## Escherichia coli pncA Nicotinamidase

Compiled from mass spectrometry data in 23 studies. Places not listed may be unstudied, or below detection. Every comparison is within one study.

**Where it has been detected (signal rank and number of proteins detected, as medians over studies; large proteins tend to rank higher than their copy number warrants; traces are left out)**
- biofilm; no. 950 of 2400 (1 study)
- cultured cells (Escherichia coli with Escherichia virus T7); no. 1200 of 2700 (1 study)
- cultured cells; no. 1100 of 2000 (20 studies, middle half 870 to 1200)
- cultured cells (Escherichia coli with Escherichia phage hildybeyeler); no. 1500 of 2400 (1 study)